PG 18:1_20:2

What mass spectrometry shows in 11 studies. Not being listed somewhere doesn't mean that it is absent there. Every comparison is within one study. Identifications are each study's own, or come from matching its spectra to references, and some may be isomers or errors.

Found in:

  PANC-1 cells (Homo sapiens) | 2 studies
  liver (Mus musculus) | 2 studies
  HEK293 cells (Homo sapiens) | 1 study
  K562 cells (Homo sapiens) | 1 study
  blood plasma (Homo sapiens) | 1 study
  A549 cells (Homo sapiens) | 1 study
  A549 cells (Homo sapiens with Rickettsia parkeri) | 1 study
  Hep3B cells (Homo sapiens) | 1 study
  RCC4 cells (Homo sapiens) | 1 study
  adrenal gland (Mus musculus) | 1 study
  skeletal muscle (Mus musculus) | 1 study
  liver tumor (Mus musculus) | 1 study
  bone marrow-derived macrophages (Mus musculus) | 1 study

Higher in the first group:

  LPS plus IFNγ vs untreated [bone marrow-derived macrophages from mice]: 4.1-fold (n=4)
  1000 nM methotrexate (24 h) vs vehicle [human K562 cells]: 2.9-fold (n=10)
  Fads2 knockout vs wild type [liver of 8-10 week old male C57BL/6J mice]: 3-fold (n=3)
  gemcitabine-resistant vs control [human Panc1 pancreatic ductal adenocarcinoma cells]: 3-fold (n=3)
  3 days after induction of differentiation vs preadipocytes [primary human subcutaneous white preadipocytes expanded in culture and differentiated into adipocytes]: 43-fold (n=3)